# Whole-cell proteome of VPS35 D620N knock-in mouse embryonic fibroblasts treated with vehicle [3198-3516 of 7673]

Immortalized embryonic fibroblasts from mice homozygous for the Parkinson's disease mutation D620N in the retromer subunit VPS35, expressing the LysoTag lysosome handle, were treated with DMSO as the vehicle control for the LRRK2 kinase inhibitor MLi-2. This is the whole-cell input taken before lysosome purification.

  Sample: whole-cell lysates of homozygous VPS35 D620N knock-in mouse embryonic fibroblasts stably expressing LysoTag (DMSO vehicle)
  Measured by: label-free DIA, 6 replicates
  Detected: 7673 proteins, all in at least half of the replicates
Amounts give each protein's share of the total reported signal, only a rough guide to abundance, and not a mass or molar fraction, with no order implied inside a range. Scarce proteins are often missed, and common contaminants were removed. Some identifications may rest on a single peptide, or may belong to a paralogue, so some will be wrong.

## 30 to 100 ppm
AP2-associated protein kinase 1 (Aak1); Alanyl-tRNA editing protein Aarsd1 (Aarsd1); Alpha/beta hydrolase domain-containing protein 17A (Abhd17a); Cytoplasmic aconitate hydratase (Aco1); Peroxisomal acyl-coenzyme A oxidase 3 (Acox3); Gamma-adducin (Add3); Androglobin (Adgb); 1-acyl-sn-glycerol-3-phosphate acyltransferase alpha (Agpat1); 1-acyl-sn-glycerol-3-phosphate acyltransferase gamma (Agpat3).
1-acyl-sn-glycerol-3-phosphate acyltransferase delta (Agpat4); 1-acyl-sn-glycerol-3-phosphate acyltransferase epsilon (Agpat5); Adenylate kinase 4, mitochondrial (Ak4); Delta-aminolevulinic acid dehydratase (Alad); Angiomotin (Amot); Anaphase-promoting complex subunit 7 (Anapc7); ADP-ribosylation factor GTPase-activating protein 3 (Arfgap3); Rho guanine nucleotide exchange factor 7 (Arhgef7); Armadillo repeat-containing X-linked protein 3 (Armcx3).
Actin-related protein 2/3 complex subunit 1A (Arpc1a); Activating signal cointegrator 1 complex subunit 2 (Ascc2); Argininosuccinate lyase (Asl); Sodium/potassium-transporting ATPase subunit alpha-4 (Atp1a4); Aurora kinase B (Aurkb); BAR/IMD domain-containing adapter protein 2 (Baiap2); Protein bicaudal C homolog 1 (Bicc1); Lys-63-specific deubiquitinase BRCC36 (Brcc3); Bromodomain-containing protein 2 (Brd2).
Carnosine N-methyltransferase (Carnmt1); Caspase-3 (Casp3); CCN family member 4 (Ccn4); CD151 antigen (Cd151); Cell division cycle-associated protein 2 (Cdca2); Cadherin-11 (Cdh11); CDK5 regulatory subunit-associated protein 3 (Cdk5rap3); CCAAT/enhancer-binding protein beta (Cebpb); CUGBP Elav-like family member 2 (Celf2).
Chromodomain-helicase-DNA-binding protein 1 (Chd1); Charged multivesicular body protein 2b (Chmp2b); Chromatin accessibility complex protein 1 (Chrac1); Collagen alpha-1(XVI) chain (Col16a1); Collagen alpha-1(VIII) chain (Col8a1); Collectin-12 (Colec12); Cytochrome c oxidase subunit 7C, mitochondrial (Cox7c); Adapter molecule crk (Crk); Transcriptional repressor CTCF (Ctcf).
CTD nuclear envelope phosphatase 1 (Ctdnep1); Leydig cell tumor 10 kDa protein homolog (D8Ertd738e); DDB1- and CUL4-associated factor 7 (Dcaf7); DDB1- and CUL4-associated factor 8 (Dcaf8); Protein DDI1 homolog 2 (Ddi2); Discoidin domain-containing receptor 2 (Ddr2); DDRGK domain-containing protein 1 (Ddrgk1); ATP-dependent DNA helicase DDX31 (Ddx31); Probable ATP-dependent RNA helicase DDX41 (Ddx41).
Peroxisomal 2,4-dienoyl-CoA reductase [(3E)-enoyl-CoA-producing] (Decr2); Deoxyguanosine kinase, mitochondrial (Dguok); Dual specificity tyrosine-phosphorylation-regulated kinase 1A (Dyrk1a); Protein ECT2 (Ect2); Protein EFR3 homolog A (Efr3a); Elongin-A (Eloa); Transcription elongation factor 1 homolog (Elof1); Histone acetyltransferase p300 (Ep300); E1A-binding protein p400 (Ep400).
Mammalian ependymin-related protein 1 (Epdr1); Ephrin type-B receptor 3 (Ephb3); Ergosterol biosynthetic protein 28 homolog (Erg28); ESF1 homolog (Esf1); Nuclease EXOG, mitochondrial (Exog); F-box/WD repeat-containing protein 8 (Fbxw8); Acyl-coenzyme A diphosphatase FITM2 (Fitm2); Leucine-rich repeat transmembrane protein FLRT3 (Flrt3); Frizzled-7 (Fzd7).
2-amino-3-ketobutyrate coenzyme A ligase, mitochondrial (Gcat); ADP-ribosylation factor-binding protein GGA2 (Gga2); G kinase-anchoring protein 1 (Gkap1); Guanine nucleotide-binding protein-like 1 (Gnl1); Glucosamine 6-phosphate N-acetyltransferase (Gnpnat1); Glycerol-3-phosphate acyltransferase 3 (Gpat3); Glutathione peroxidase 7 (Gpx7); Glyoxylate reductase/hydroxypyruvate reductase (Grhpr); Transcription initiation factor IIB (Gtf2b).
General transcription factor IIF subunit 1 (Gtf2f1); General transcription factor 3C polypeptide 4 (Gtf3c4); HAUS augmin-like complex subunit 4 (Haus4); Transcription factor HIVEP2 (Hivep2); High mobility group nucleosome-binding domain-containing protein 3 (Hmgn3); Protein Hook homolog 3 (Hook3); Heparan-sulfate 6-O-sulfotransferase 2 (Hs6st2); Heat shock protein beta-8 (Hspb8); Interferon-activable protein 211 (Ifi211).
Integrator complex subunit 4 (Ints4); Integrator complex subunit 5 (Ints5); Integrator complex subunit 7 (Ints7); Protein JTB (Jtb); BTB/POZ domain-containing protein KCTD5 (Kctd5); ER lumen protein-retaining receptor 1 (Kdelr1); ER lumen protein-retaining receptor 3 (Kdelr3); Uncharacterized protein KIAA1671 (Kiaa1671); Kinesin-like protein KIF20A (Kif20a).
Kinesin-like protein KIF20B (Kif20b); Kinesin-like protein KIF2C (Kif2c); Kelch domain-containing protein 4 (Klhdc4); Serine beta-lactamase-like protein LACTB, mitochondrial (Lactb); Endoribonuclease LACTB2 (Lactb2); Lysosomal-associated transmembrane protein 4A (Laptm4a); L-lactate dehydrogenase B chain (Ldhb); RNA polymerase-associated protein LEO1 (Leo1); Protein lin-9 homolog (Lin9).
Lethal(2) giant larvae protein homolog 1 (Llgl1); Lysyl oxidase homolog 3 (Loxl3); Latent-transforming growth factor beta-binding protein 3 (Ltbp3); Lymphocyte antigen 75 (Ly75); Microtubule-associated protein 2 (Map2); Serine/threonine-protein kinase MARK2 (Mark2); Membrane-bound acylglycerophosphatidylinositol O-acyltransferase MBOAT7 (Mboat7); Malonyl-CoA-acyl carrier protein transacylase, mitochondrial (Mcat); Methylcrotonoyl-CoA carboxylase beta chain, mitochondrial (Mccc2).
Mediator of DNA damage checkpoint protein 1 (Mdc1); Mediator of RNA polymerase II transcription subunit 23 (Med23); Mesoderm-specific transcript protein (Mest); Mitochondrial fission factor (Mff); Mitofusin-2 (Mfn2); Calcium uptake protein 2, mitochondrial (Micu2); Myeloid leukemia factor 2 (Mlf2); Mortality factor 4-like protein 1 (Morf4l1); Putative helicase MOV-10 (Mov10).
Methylthioribose-1-phosphate isomerase (Mri1); Small ribosomal subunit protein uS3m (Mrps24); Myb/SANT-like DNA-binding domain-containing protein 2 (Msantd2); Diphosphomevalonate decarboxylase (Mvd); Mevalonate kinase (Mvk); N-alpha-acetyltransferase 35, NatC auxiliary subunit (Naa35); Condensin-2 complex subunit H2 (Ncaph2); Arginine-hydroxylase NDUFAF5, mitochondrial (Ndufaf5); Protein arginine methyltransferase NDUFAF7, mitochondrial (Ndufaf7).
Ubiquitin-like protein NEDD8 (Nedd8); Negative elongation factor B (Nelfb); Nuclear transcription factor Y subunit gamma (Nfyc); Na(+)/H(+) exchange regulatory cofactor NHE-RF1 (Nherf1); NHL repeat-containing protein 3 (Nhlrc3); Nipped-B-like protein (Nipbl); 60S ribosomal export protein NMD3 (Nmd3); NmrA-like family domain-containing protein 1 (Nmral1); Glycylpeptide N-tetradecanoyltransferase 2 (Nmt2).
COUP transcription factor 2 (Nr2f2); Nik-related protein kinase (Nrk); Histone-lysine N-methyltransferase NSD2 (Nsd2); Cytosolic Fe-S cluster assembly factor NUBP1 (Nubp1); Iron-sulfur cluster transfer protein NUBPL (Nubpl); ADP-sugar pyrophosphatase (Nudt5); Protein numb homolog (Numb); Numb-like protein (Numbl); NTF2-related export protein 1 (Nxt1).
tRNA N6-adenosine threonylcarbamoyltransferase (Osgep); P2X purinoceptor 4 (P2rx4); Platelet-activating factor acetylhydrolase IB subunit alpha1 (Pafah1b3); Bifunctional 3'-phosphoadenosine 5'-phosphosulfate synthase 2 (Papss2); Poly(A)-specific ribonuclease PARN (Parn); PAX3- and PAX7-binding protein 1 (Paxbp1); 2',5'-phosphodiesterase 12 (Pde12); Inactive tyrosine-protein kinase PEAK1 (Peak1); Peroxisomal membrane protein 11B (Pex11b).
Phosphorylated adapter RNA export protein (Phax); PHD finger protein 6 (Phf6); Phosphatidylinositol 4-kinase alpha (Pi4ka); Type 1 phosphatidylinositol 4,5-bisphosphate 4-phosphatase (Pip4p1); Pogo transposable element with ZNF domain (Pogz); DNA-directed RNA polymerases I and III subunit RPAC2 (Polr1d); Protein phosphatase 1L (Ppm1l); Protein phosphatase methylesterase 1 (Ppme1); Serine/threonine-protein phosphatase 4 regulatory subunit 3A (Ppp4r3a).
Protein arginine N-methyltransferase 7 (Prmt7); Protein tyrosine phosphatase type IVA 1 (Ptp4a1); Serine/threonine-protein phosphatase 2A activator (Ptpa); Sulfhydryl oxidase 2 (Qsox2); Ras-related protein Rab-11A (Rab11a); Ras-related protein Rab-32 (Rab32); Rab3 GTPase-activating protein non-catalytic subunit (Rab3gap2); Ras-related protein Rab-4B (Rab4b); Geranylgeranyl transferase type-2 subunit alpha (Rabggta).
Probable arginine--tRNA ligase, mitochondrial (Rars2); Ras GTPase-activating protein 2 (Rasa2); E3 ubiquitin-protein ligase RBBP6 (Rbbp6); RNA-binding protein 5 (Rbm5); Ribosomal oxygenase 1 (Riox1); Ribosomal oxygenase 2 (Riox2); Receptor-interacting serine/threonine-protein kinase 1 (Ripk1); Rho-related GTP-binding protein RhoE (Rnd3); Mitochondrial mRNA pseudouridine synthase Rpusd3 (Rpusd3).
RWD domain-containing protein 1 (Rwdd1); Scaffold attachment factor B2 (Safb2); SR-related and CTD-associated factor 4 (Scaf4); Protein SCO2 homolog, mitochondrial (Sco2); 45 kDa calcium-binding protein (Sdf4); Epimerase family protein SDR39U1 (Sdr39u1); Glia-derived nexin (Serpine2); Epsilon-sarcoglycan (Sgce); Adapter Sh3bgrl (Sh3bgrl).
Endophilin-B1 (Sh3glb1); SHC-transforming protein 1 (Shc1); Tyrosine-protein phosphatase non-receptor type substrate 1 (Sirpa); SLAIN motif-containing protein 2 (Slain2); Mitochondrial ornithine transporter 1 (Slc25a15); Solute carrier family 66 member 3 (Slc66a3); Structural maintenance of chromosomes protein 5 (Smc5); Spermatogenesis-associated serine-rich protein 2 (Spats2); Maspardin (Spg21).
28S rRNA (uridine-N(3))-methyltransferase (Spout1); SPRY domain-containing protein 4 (Spryd4); Serine/arginine-rich splicing factor 4 (Srsf4); Sarcospan (Sspn); Stathmin-2 (Stmn2); Syntaxin-binding protein 1 (Stxbp1); SUN domain-containing protein 1 (Sun1); Transforming acidic coiled-coil-containing protein 1 (Tacc1); Threonine--tRNA ligase 2, cytoplasmic (Tars3).
TBC1 domain family member 10A (Tbc1d10a); Tubulin-specific chaperone D (Tbcd); THO complex subunit 7 homolog (Thoc7); THUMP domain-containing protein 1 (Thumpd1); Thymocyte nuclear protein 1 (Thyn1); Transmembrane emp24 domain-containing protein 3 (Tmed3); Transmembrane protein 120A (Tmem120a); Transmembrane protein 132A (Tmem132a); BOS complex subunit TMEM147 (Tmem147).
Transmembrane protein 160 (Tmem160); Transmembrane protein 59 (Tmem59); Protein-tyrosine sulfotransferase 1 (Tpst1); Translocating chain-associated membrane protein 2 (Tram2); E3 ubiquitin/ISG15 ligase TRIM25 (Trim25); E3 ubiquitin-protein ligase TRIM56 (Trim56); Pachytene checkpoint protein 2 homolog (Trip13); Activating signal cointegrator 1 (Trip4); Tubulin beta-4A chain (Tubb4a).
Thioredoxin-like protein 4A (Txnl4a); Thioredoxin reductase 2, mitochondrial (Txnrd2); Ubiquitin-like modifier-activating enzyme 5 (Uba5); Ubiquitin-conjugating enzyme E2 E2 (Ube2e2); Ubiquitin-conjugating enzyme E2 J2 (Ube2j2); Ubiquitin-conjugating enzyme E2 R2 (Ube2r2); Uridine-cytidine kinase-like 1 (Uckl1); Ubiquitin-fold modifier-conjugating enzyme 1 (Ufc1); Regulator of nonsense transcripts 2 (Upf2).
Vacuolar ATPase assembly protein VMA22 (Vma22); Vacuolar protein sorting-associated protein 11 homolog (Vps11); Vacuolar protein sorting-associated protein 18 homolog (Vps18); Vacuolar protein sorting-associated protein 33A (Vps33a); Wolframin (Wfs1); Protein Wiz (Wiz); Zinc finger and BTB domain-containing protein 7A (Zbtb7a); Zinc finger CCCH domain-containing protein 13 (Zc3h13).

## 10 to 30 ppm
Alanine--tRNA ligase, mitochondrial (Aars2); AP-1 complex subunit sigma-1A (Ap1s1); Rho GTPase-activating protein 17 (Arhgap17); Armadillo repeat-containing protein 8 (Armc8); Breast cancer anti-estrogen resistance protein 1 (Bcar1); Mitotic checkpoint serine/threonine-protein kinase BUB1 beta (Bub1b); Voltage-dependent calcium channel subunit alpha-2/delta-1 (Cacna2d1); Caspase-8 (Casp8); G2/mitotic-specific cyclin-B1 (Ccnb1); Cyclin-L1 (Ccnl1); Cdc42 effector protein 4 (Cdc42ep4); Cyclin-dependent kinase 7 (Cdk7); MICOS complex subunit Mic25 (Chchd6); H(+)/Cl(-) exchange transporter 7 (Clcn7); CCR4-NOT transcription complex subunit 9 (Cnot9); Cytochrome c oxidase assembly factor 6 homolog (Coa6); Protein diaphanous homolog 3 (Diaph3); Dynein axonemal heavy chain 17 (Dnah17); Dedicator of cytokinesis protein 1 (Dock1); Translation initiation factor eIF2B subunit alpha (Eif2b1); Elastin (Eln); Endonuclease domain-containing 1 protein (Endod1); ELKS/Rab6-interacting/CAST family member 1 (Erc1).
NADPH:adrenodoxin oxidoreductase, mitochondrial (Fdxr); FK506-binding protein 15 (Fkbp15); Translation factor Guf1, mitochondrial (Guf1); Heat shock-related 70 kDa protein 2 (Hspa2); Integrator complex subunit 10 (Ints10); L-2-hydroxyglutarate dehydrogenase, mitochondrial (L2hgdh); Mini-chromosome maintenance complex-binding protein (Mcmbp); Mediator of RNA polymerase II transcription subunit 27 (Med27); Motile sperm domain-containing protein 2 (Mospd2); Multiple PDZ domain protein (Mpdz); Nuclear receptor corepressor 2 (Ncor2); Neuronal calcium sensor 1 (Ncs1); Adaptin ear-binding coat-associated protein 2 (Necap2); Neogenin (Neo1); Death domain-containing membrane protein NRADD (Nradd); All trans-polyprenyl-diphosphate synthase PDSS2 (Pdss2); Lysine-specific demethylase PHF2 (Phf2); GPI-anchor transamidase component PIGU (Pigu); Peptidyl-prolyl cis-trans isomerase NIMA-interacting 4 (Pin4); DNA polymerase epsilon subunit 3 (Pole3); Prostaglandin F2 receptor negative regulator (Ptgfrn); Probable peptidyl-tRNA hydrolase (Ptrh1); Pentraxin-related protein PTX3 (Ptx3).
Prenylated Rab acceptor protein 1 (Rabac1); REST corepressor 1 (Rcor1); Regulator of microtubule dynamics protein 3 (Rmdn3); Sphingosine-1-phosphate phosphatase 1 (Sgpp1); Leucine-rich repeat protein SHOC-2 (Shoc2); Transmembrane anterior posterior transformation protein 1 (Tapt1); Transmembrane protein 256 (Tmem256); Target of EGR1 protein 1 (Toe1); Mitochondrial import receptor subunit TOM34 (Tomm34); Ubiquitin-conjugating enzyme E2 B (Ube2b); Ubiquitin-protein ligase E3C (Ube3c); Upstream-binding protein 1 (Ubp1); Uridine-cytidine kinase 2 (Uck2); Ubiquinol-cytochrome c reductase complex assembly factor 2 (Uqcc2); Vesicle-associated membrane protein 4 (Vamp4); WASH complex subunit 2 (Washc2); WD repeat domain phosphoinositide-interacting protein 2 (Wipi2); ATPase WRNIP1 (Wrnip1); Splicing factor YJU2 (Yju2); Zinc finger protein 512 (Znf512); Cytoplasmic 60S subunit biogenesis factor ZNF622 (Znf622); Zinc finger protein ZPR1 (Zpr1).